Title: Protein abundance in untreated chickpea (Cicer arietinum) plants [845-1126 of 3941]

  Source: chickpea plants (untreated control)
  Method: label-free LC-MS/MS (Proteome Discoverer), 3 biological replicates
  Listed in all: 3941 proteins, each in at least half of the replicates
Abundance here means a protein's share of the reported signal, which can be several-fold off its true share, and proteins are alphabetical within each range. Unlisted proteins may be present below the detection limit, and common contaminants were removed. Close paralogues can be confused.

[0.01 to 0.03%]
Gene	Accession	Protein name
atpF	B5LMN0	ATP synthase subunit b, chloroplastic
CDPK1	Q7XZK5	Calcium-dependent calmodulin-independent protein kinase isoform 1
LOC101488532	A0A1S2Y9V4	Uncharacterized protein LOC101488532
LOC101488546	A0A1S2X9K4	multiple organellar RNA editing factor 9, chloroplastic
LOC101488733	A0A1S2XXC1	Pyruvate kinase
LOC101488859	A0A1S2XZB2	aquaporin PIP2-1-like
LOC101489129	A0A1S2XD89	histone deacetylase HDT1-like
LOC101489205	A0A1S2YAM2	Homoserine dehydrogenase
LOC101489209	A0A1S2YFZ3	40S ribosomal protein S12
LOC101489450	A0A1S2X9Q7	Clathrin light chain
LOC101489645	A0A1S2YDF4	caffeic acid 3-O-methyltransferase
LOC101489757	A0A1S2YCW9	3-oxoacyl-[acyl-carrier-protein] reductase
LOC101489774	A0A1S2XBV3	ras-related protein RABA1f-like
LOC101489824	A0A1S2Z509	Probable quinone oxidoreductase
LOC101489901	A0A1S2YZS1	plastoglobulin-1, chloroplastic
LOC101489976	A0A1S2YH76	beta-xylosidase/alpha-L-arabinofuranosidase 2
LOC101490058	A0A1S2Y446	subtilisin-like protease SBT1.7
LOC101490117	A0A1S2YV35	eukaryotic initiation factor 4A-10-like
LOC101490234	A0A1S3EF94	Phospholipase D
LOC101490319	A0A1S2YLJ9	Tubulin beta chain
LOC101490341	A0A1S2XH05	Isocitrate dehydrogenase
LOC101490456	A0A1S2XQ46	Uncharacterized protein LOC101490456
LOC101490559	A0A1S2XNH0	importin beta-like SAD2
LOC101490723	A0A1S2Y8A8	AIR synthase
LOC101490828	A0A1S2YEI0	probable inactive receptor kinase RLK902
LOC101490849	A0A1S2YP32	nucleoid-associated protein At4g30620, chloroplastic
LOC101491030	A0A1S2Y163	vacuolar-sorting receptor 1-like
LOC101491063	A0A1S2YKW5	Ferredoxin
LOC101491071	A0A1S2YNF1	phospholipase A-2-activating protein
LOC101491085	A0A1S2YSU2	Peptidyl-prolyl cis-trans isomerase
LOC101491130	A0A1S2Z6G6	S-adenosylmethionine synthase
LOC101491147	A0A1S2Y955	Uncharacterized protein At1g32220, chloroplastic
LOC101491230	A0A1S2Y035	carboxylesterase 1-like
LOC101491480	A0A1S2YNG9	Coatomer subunit alpha
LOC101492113	A0A1S2X9K8	Ubiquitin thioesterase
LOC101492118	A0A1S2XDV6	Protein ROOT HAIR DEFECTIVE 3 homolog
LOC101492143	A0A1S3EG55	far upstream element-binding protein 2
LOC101492164	A0A1S2XR76	40S ribosomal protein S21
LOC101492255	A0A1S2YQ71	3-hydroxyacyl-CoA dehydrogenase
LOC101492312	A0A1S2XZP3	Cysteinyl-tRNA synthetase
LOC101492391	A0A1S2YX07	upstream activation factor subunit UAF30
LOC101492527	A0A1S2XYC5	AIR carboxylase
LOC101492636	A0A1S2XWP5	60S ribosomal protein L18-like
LOC101492671	A0A1S2YJA0	protein EXPORTIN 1A
LOC101492688	A0A1S2YP37	heat shock 70 kDa protein
LOC101492709	A0A1S2YTV6	aldehyde dehydrogenase family 2 member B7, mitochondrial
LOC101493415	A0A1S2XYX0	subtilisin-like protease SBT1.3
LOC101493428	A0A1S2Y692	50S ribosomal protein L31
LOC101493652	A0A1S2YCF8	Transmembrane 9 superfamily member
LOC101493658	A0A1S2YGV1	Transmembrane 9 superfamily member
LOC101493911	A0A1S2YXL9	probable aquaporin PIP1-2
LOC101493964	Q9AT06	Glucose-1-phosphate adenylyltransferase
LOC101493980	A0A1S2XBZ6	Peptidylprolyl isomerase
LOC101494059	A0A1S2Z7T1	AICAR transformylase
LOC101494085	A0A1S2YIQ0	nodulin-related protein 1-like
LOC101494346	A0A1S2XPA7	D-fructose-1,6-bisphosphate 1-phosphohydrolase
LOC101494423	A0A1S2YWJ7	NADH dehydrogenase [ubiquinone] 1 alpha subcomplex subunit 6
LOC101494458	A0A1S2Z6C9	GDSL esterase/lipase At3g48460
LOC101494532	A0A1S2YU80	30S ribosomal protein S20, chloroplastic
LOC101494880	A0A1S2XTT7	heat shock cognate 70 kDa protein 2-like
LOC101494918	A0A1S2YJB1	Glycylpeptide N-tetradecanoyltransferase
LOC101495120	A0A1S2Y115	Sucrose-phosphate phosphatase
LOC101495178	A0A1S2XHF9	Uncharacterized protein At5g39570
LOC101495571	A0A1S2YHH3	L-galactose dehydrogenase
LOC101495592	A0A1S2YPT6	Eukaryotic translation initiation factor 3 subunit K
LOC101495616	A0A1S2YX15	vacuolar-sorting receptor 1
LOC101495739	A0A1S2Z0G0	Uncharacterized protein LOC101495739
LOC101495762	A0A1S2Z441	cystathionine beta-lyase, chloroplastic
LOC101496013	A0A1S2YJ06	succinate dehydrogenase subunit 6, mitochondrial
LOC101496325	A0A1S2Y4X3	nudix hydrolase 3
LOC101496395	A0A1S2XPN6	Uncharacterized protein LOC101496395
LOC101496687	X2C0U1	Inositol-1-monophosphatase
LOC101496775	A0A1S2YC16	Pantothenate kinase 2
LOC101496906	A0A1S2YQ09	galactokinase
LOC101496973	A0A1S2Y817	Methyltransferase
LOC101497012	A0A1S2YU99	probable protein phosphatase 2C 39
LOC101497111	A0A1S2XD56	Ferredoxin--NADP reductase, chloroplastic
LOC101497286	A0A1S2Z6N6	60S acidic ribosomal protein P1-2-like
LOC101497545	A0A1S2X9H6	40S ribosomal protein S5-like
LOC101497568	A0A1S2XGJ0	epidermis-specific secreted glycoprotein EP1
LOC101497642	A0A1S2XCE8	Eukaryotic translation initiation factor 3 subunit D
LOC101497650	A0A1S2YMH4	Uncharacterized protein LOC101497650
LOC101497724	A0A1S2XX50	long chain acyl-CoA synthetase 1-like
LOC101497779	A0A1S2XE90	cinnamoyl-CoA reductase 1
LOC101497780	A0A1S2XBH4	60S ribosomal protein L27
LOC101497789	A0A1S2YQS8	probable galactinol--sucrose galactosyltransferase 6 isoform X1
LOC101497815	A0A1S2YXG4	Uncharacterized protein LOC101497815
LOC101497923	A0A1S2XPL2	protein FATTY ACID EXPORT 3, chloroplastic isoform X3
LOC101497954	A0A1S2Y9C2	Prolyl-tRNA synthetase
LOC101497991	A0A1S2XHA5	glutaredoxin-C4
LOC101498073	A0A1S3E852	3-hydroxyisobutyryl-CoA hydrolase-like protein 5
LOC101498316	A0A1S2XF16	bifunctional epoxide hydrolase 2-like
LOC101498323	A0A1S2YRX0	LOW QUALITY PROTEIN: light-harvesting complex-like protein 3 isotype 2, chloroplastic
LOC101498347	A0A1S2XML4	NPC intracellular cholesterol transporter 1
LOC101498440	A0A1S2YNW8	lactoylglutathione lyase GLX1
LOC101498517	A0A1S2YIF1	pentatricopeptide repeat-containing protein At1g55890, mitochondrial
LOC101498596	A0A1S2XZ83	heat shock factor-binding protein-like
LOC101498623	A0A1S2Y883	Ornithine transcarbamylase
LOC101498683	A0A1S2YXA1	WEB family protein At5g16730, chloroplastic-like
LOC101498720	A0A1S2XV28	Inorganic diphosphatase
LOC101498815	A0A1S2XQI3	Uncharacterized protein At2g39795, mitochondrial
LOC101498867	A0A1S2YKM0	Nicalin
LOC101498885	A0A1S2XI30	Protein-synthesizing GTPase
LOC101498900	A0A1S2YYX8	GDP-mannose 4,6-dehydratase
LOC101498933	A0A1S2XYS8	stem-specific protein TSJT1
LOC101499001	A0A1S2XK74	2-methylene-furan-3-one reductase-like
LOC101499127	A0A1S2XM89	(1->3)-beta-glucan endohydrolase
LOC101499314	A0A1S2YTL6	caffeic acid 3-O-methyltransferase-like isoform X1
LOC101499331	A0A1S2XME2	Neutral ceramidase
LOC101499496	A0A1S2YCH0	long chain acyl-CoA synthetase 8
LOC101499562	A0A1S2XVC1	2-Cys peroxiredoxin BAS1, chloroplastic
LOC101499606	A0A1S3ECN9	photosystem II stability/assembly factor HCF136, chloroplastic
LOC101499708	A0A1S2YGW0	protein SLOW GREEN 1, chloroplastic
LOC101499860	A0A1S2XUW0	40S ribosomal protein S15-4
LOC101499870	A0A1S2XZJ3	Malate dehydrogenase
LOC101500212	A0A1S2Z7K3	ribose-phosphate pyrophosphokinase 4
LOC101500358	A0A1S2YH33	14-3-3-like protein C
LOC101500445	A0A1S2Y690	GrpE protein homolog
LOC101500479	A0A1S2XJE8	Ubiquitin receptor RAD23
LOC101500594	A0A1S2XJR3	5-methyltetrahydropteroyltriglutamate--homocysteine S-methyltransferase
LOC101500611	A0A1S2YZV3	abscisic acid receptor PYL1
LOC101500703	A0A1S2YWE9	carotenoid 9,10(9',10')-cleavage dioxygenase 1
LOC101500939	A0A1S2XV47	probable glutamyl endopeptidase, chloroplastic isoform X1
LOC101501040	A0A1S2XWE6	Uncharacterized protein LOC101501040
LOC101501292	A0A1S2YAH3	Uncharacterized protein LOC101501292
LOC101501307	A0A1S2XDR2	ras-related protein RABB1c
LOC101501320	A0A1S2XHB1	WD-40 repeat-containing protein MSI4
LOC101501364	A0A1S2Y0C1	2-hydroxyisoflavanone dehydratase-like
LOC101501393	A0A1S2YCA1	Probable 6-phosphogluconolactonase
LOC101501466	A0A1S3E1Y2	pre-mRNA-processing factor 39 isoform X2
LOC101501537	A0A1S2YRE1	Ribulose-phosphate 3-epimerase
LOC101501591	A0A1S2XXP5	protein BTR1
LOC101501784	A0A1S2XSE7	putative G3BP-like protein isoform X2
LOC101501926	A0A1S3E911	protein CELLULOSE SYNTHASE INTERACTIVE 1 isoform X1
LOC101502024	A0A1S2Y635	Tryptophan synthase
LOC101502054	A0A1S2YME1	cytochrome c oxidase subunit 5b-2, mitochondrial-like
LOC101502055	A0A1S2XBB3	Coatomer subunit beta'
LOC101502079	A0A1S2XLP4	14-3-3-like protein GF14 iota
LOC101502103	A0A1S2XQF1	3-deoxy-8-phosphooctulonate synthase
LOC101502147	A0A1S2Y8V3	acetylglutamate kinase, chloroplastic
LOC101502151	A0A1S2YFV5	Glutamate--cysteine ligase
LOC101502294	A0A1S2YVI5	Chlorophyll a-b binding protein, chloroplastic
LOC101502360	A0A1S3E7D2	Adenine phosphoribosyltransferase
LOC101502361	A0A1S2Y9R5	GEM-like protein 1
LOC101502468	A0A1S2YEQ4	Tubulin beta chain
LOC101502563	A0A1S2Y9L1	Dolichyl-diphosphooligosaccharide--protein glycosyltransferase subunit 1
LOC101502578	A0A1S3EA53	Uncharacterized protein LOC101502578 isoform X1
LOC101502596	A0A1S2XGF4	villin-4-like
LOC101502633	A0A1S3E1J2	protein transport protein Sec24-like At3g07100
LOC101502805	A0A1S2XIH7	multiple organellar RNA editing factor 8, chloroplastic/mitochondrial
LOC101502864	A0A1S2XZZ8	membrane steroid-binding protein 1-like
LOC101502866	A0A1S3E2Y0	RAN GTPase-activating protein 2
LOC101502902	A0A1S2YLW0	bifunctional monothiol glutaredoxin-S16, chloroplastic
LOC101503014	A0A1S2XGS2	2-alkenal reductase (NADP(+)-dependent)
LOC101503191	A0A1S2Z7Q8	tripeptidyl-peptidase 2-like isoform X1
LOC101503593	A0A1S2XRR9	Alpha-galactosidase
LOC101503679	A0A1S2XIT9	2-oxoadipate dioxygenase/decarboxylase
LOC101504082	A0A1S3E8L0	Glyoxalase I
LOC101504190	A0A1S2YIG2	monothiol glutaredoxin-S17
LOC101504261	A0A1S2Y1Y7	transportin-1
LOC101504382	A0A1S2Y8Z9	60S acidic ribosomal protein P0
LOC101504621	A0A1S3EBI9	UDP-glucuronic acid decarboxylase 6-like isoform X1
LOC101504699	A0A1S2Y329	26S proteasome non-ATPase regulatory subunit 11 homolog
LOC101504968	A0A1S2YUN1	Protein transport protein SEC23
LOC101505109	A0A1S2XXI0	protease Do-like 2, chloroplastic
LOC101505207	A0A1S2Z540	Transmembrane 9 superfamily member
LOC101505314	A0A1S2Z2L2	Chlorophyll a-b binding protein, chloroplastic
LOC101505351	A0A1S2Y6N8	Clathrin heavy chain
LOC101505638	A0A1S2Z140	1-aminocyclopropane-1-carboxylate oxidase 1
LOC101505718	A0A1S2XIV6	Uncharacterized protein LOC101505718 isoform X1
LOC101505878	A0A1S2Y4S1	early nodulin-like protein 3
LOC101505883	A0A1S2Y610	Serine/threonine-protein phosphatase 5
LOC101506033	A0A1S2YP26	NEDD8-activating enzyme E1 catalytic subunit
LOC101506262	A0A1S2YZ02	26S proteasome non-ATPase regulatory subunit 4 homolog
LOC101506334	A0A1S2YJ66	Dihydroorotase
LOC101506512	A0A1S2Z691	protein HOTHEAD-like
LOC101506710	A0A1S2XQK0	CCT-beta
LOC101506719	A0A1S2Z2Y7	50S ribosomal protein L6, chloroplastic
LOC101506894	A0A1S2YPN2	stress-response A/B barrel domain-containing protein UP3
LOC101506901	A0A1S2XI86	Succinate-semialdehyde dehydrogenase
LOC101506983	A0A1S2YFR8	DNA damage-binding protein 1 isoform X2
LOC101507207	A0A1S2YGQ7	Pyruvate dehydrogenase E1 component subunit beta
LOC101507487	A0A1S2XUF5	Mevalonate kinase
LOC101507513	A0A1S2Y8T2	T-complex protein 1 subunit delta
LOC101507659	A0A1S2XJW6	HECT-type E3 ubiquitin transferase
LOC101508018	A0A1S3E2C9	Uncharacterized protein LOC101508018
LOC101508052	A0A3Q7XU71	eukaryotic peptide chain release factor GTP-binding subunit ERF3A isoform X2
LOC101508129	A0A1S2Y152	40S ribosomal protein S3-2-like
LOC101508141	A0A1S2Y790	alpha-N-acetylglucosaminidase
LOC101508165	A0A1S2YP33	temperature-induced lipocalin-1-like
LOC101508233	A0A1S2Y4R7	thioredoxin-like protein CDSP32, chloroplastic
LOC101508234	A0A1S2Y765	Mannan endo-1,4-beta-mannosidase
LOC101508357	A0A1S2Y668	Citrate synthase
LOC101508452	A0A1S2Y328	NADH dehydrogenase [ubiquinone] 1 alpha subcomplex subunit 13-B
LOC101508517	A0A1S2XNH7	Beta-hexosaminidase
LOC101508529	A0A1S2XT83	cytochrome b-c1 complex subunit 9
LOC101508557	A0A1S2Y5Y3	Glutathione transferase
LOC101508666	A0A1S3E5X0	28 kDa ribonucleoprotein, chloroplastic
LOC101508744	A0A1S2XRQ2	insulin-degrading enzyme-like 1, peroxisomal isoform X1
LOC101508847	A0A1S2Z4M2	Uncharacterized protein At2g17340-like
LOC101509300	A0A1S2Y2K5	CCT-theta
LOC101509391	A0A1S2Z4X0	Pyruvate kinase
LOC101509416	A0A1S2YAR9	50S ribosomal protein L11, chloroplastic
LOC101509424	A0A1S2YGS3	Uncharacterized protein LOC101509424
LOC101509535	Q9ZP12	(1->3)-beta-glucan endohydrolase
LOC101509550	A0A1S2YPX2	embryonic protein DC-8-like
LOC101509579	A0A1S2XS98	40S ribosomal protein S20-2-like
LOC101509665	A0A1S2YS19	Methyltransferase
LOC101509823	A0A1S2Z5A5	Tryptophanyl-tRNA synthetase
LOC101509826	A0A1S2XWT9	UPF0603 protein At1g54780, chloroplastic
LOC101510007	A0A1S2YY56	Branched-chain-amino-acid aminotransferase
LOC101510073	A0A1S2YHK4	6,7-dimethyl-8-ribityllumazine synthase
LOC101510169	A0A1S2YFK8	UDP-glucose 4-epimerase
LOC101510206	A0A1S2XJW3	Serine hydroxymethyltransferase
LOC101510298	A0A1S2YMW4	protein THYLAKOID FORMATION1, chloroplastic-like
LOC101510441	A0A1S2YZQ1	60S ribosomal protein L17-1-like
LOC101510486	A0A1S2YC55	protein argonaute 4-like isoform X2
LOC101510496	A0A1S2YG73	Uncharacterized protein LOC101510496
LOC101510524	A0A1S2YR89	Uncharacterized protein LOC101510524
LOC101510534	A0A1S2XHX3	mitochondrial import receptor subunit TOM20-like
LOC101510608	A0A1S3E738	iridoid synthase CYC2-like
LOC101510623	A0A1S2YM92	malonate--CoA ligase-like
LOC101510867	A0A1S2YYE6	Glycosyltransferase
LOC101510884	A0A1S2XR06	importin-5-like
LOC101510925	A0A1S2Y511	prolyl-tRNA synthetase associated domain-containing protein 1
LOC101510928	A0A1S2Y7T1	Alpha-1,4 glucan phosphorylase
LOC101510977	A0A1S2YWV7	Methyltransferase
LOC101511297	A0A1S2Z041	Eukaryotic translation initiation factor 6
LOC101511343	A0A1S2Y7D7	Uncharacterized protein LOC101511343
LOC101511551	A0A1S2Z8C0	heat shock protein 83
LOC101511663	A0A1S2Y5D4	succinate dehydrogenase subunit 5, mitochondrial
LOC101511669	A0A1S2Y724	26S proteasome regulatory subunit 6B homolog isoform X2
LOC101511844	A0A1S2XQS8	GDP-L-fucose synthase
LOC101511886	A0A1S2Y4Z3	Uncharacterized protein LOC101511886
LOC101512228	A0A1S2YGY7	3'(2'),5'-bisphosphate nucleotidase
LOC101512400	A0A1S2XY75	Alkaline/neutral invertase
LOC101512410	A0A1S2Z959	40S ribosomal protein S3a
LOC101512511	A0A1S2XXX0	Dolichyl-diphosphooligosaccharide--protein glycosyltransferase subunit 1
LOC101512555	A0A3Q7XCG7	UDP-N-acetylglucosamine diphosphorylase 1-like
LOC101512909	A0A3Q7K714	NAD(P)-binding Rossmann-fold superfamily protein
LOC101512971	A0A1S2YKL4	50S ribosomal protein L9, chloroplastic
LOC101513002	A0A1S2YUI8	UMP-CMP kinase
LOC101513054	A0A1S2Y1L2	Peroxidase
LOC101513072	A0A1S2YF73	probable methyltransferase PMT26
LOC101513082	A0A1S2YLS7	UMP pyrophosphorylase
LOC101513084	A0A1S2XAJ1	Uncharacterized protein LOC101513084
LOC101513087	A0A1S2YMQ7	protein PLASTID TRANSCRIPTIONALLY ACTIVE 16, chloroplastic
LOC101513222	A0A1S2XHY0	14 kDa zinc-binding protein
LOC101513429	A0A1S3DX58	nuclear pore complex protein GP210 isoform X2
LOC101513496	A0A3Q7YBQ6	gamma-interferon-responsive lysosomal thiol protein
LOC101513613	A0A1S2YDR6	mitochondrial import receptor subunit TOM40-1-like
LOC101513695	A0A1S2Y1Y6	LOW QUALITY PROTEIN: uncharacterized protein LOC101513695
LOC101513779	A0A1S2XXY0	30S ribosomal protein S16-1, chloroplastic-like
LOC101514119	A0A1S3E1Y6	Glutathione reductase
LOC101514245	A0A1S3DUQ2	eukaryotic peptide chain release factor subunit 1-3-like
LOC101514277	A0A1S2YDG7	Uncharacterized protein LOC101514277
LOC101514324	A0A1S2YYU6	thioredoxin H1
LOC101514369	A0A1S2Y9F3	far upstream element-binding protein 2-like
LOC101514382	A0A1S2YJ47	transcription factor Pur-alpha 1 isoform X2
LOC101514432	A0A1S2XQB3	Calreticulin
LOC101514446	A0A1S2Z5B0	Glycine--tRNA ligase
LOC101514457	A0A1S2Y1Q1	leucine aminopeptidase
LOC101514646	A0A1S2XPR1	fasciclin-like arabinogalactan protein 7
LOC101514774	A0A1S2XYX6	Protoporphyrinogen oxidase
LOC101514962	A0A1S2XJ56	Chlorophyll a-b binding protein, chloroplastic
LOC101515050	A0A1S2XEF2	Methylthioribose-1-phosphate isomerase
LOC101515139	A0A1S2YL17	DEAD-box ATP-dependent RNA helicase 38
LOC101515338	A0A1S2Y3T3	Serine/threonine-protein phosphatase
LOC101515341	A0A1S2Y5P3	50S ribosomal protein L27, chloroplastic
LOC101515525	A0A1S2XSY7	Uncharacterized protein LOC101515525
LOC101515596	A0A1S2XCA0	4-hydroxy-3-methylbut-2-en-1-yl diphosphate synthase (Ferredoxin), chloroplastic
LOC101515682	A0A1S2YDS3	Aspartate-semialdehyde dehydrogenase
LOC105851049	A0A1S3E090	probable UDP-arabinopyranose mutase 5
Ltp2	Q700A6	Putative lipid transfer protein GPI-anchored
MAPK8	A0A1S2YI47	Mitogen-activated protein kinase
nodulin-35	Q9LD80	Uricase
rpl2	B5LMR3	50S ribosomal protein L2, chloroplastic
rps3	B5LMR1	30S ribosomal protein S3, chloroplastic
rps8	B5LMQ8	30S ribosomal protein S8, chloroplastic
UGT73B15	A0A067XTW7	UDP-glycosyltransferase
UGT78G2	A0A067XTX6	UDP-glycosyltransferase
UGT85K8	A0A067XTK2	Glycosyltransferase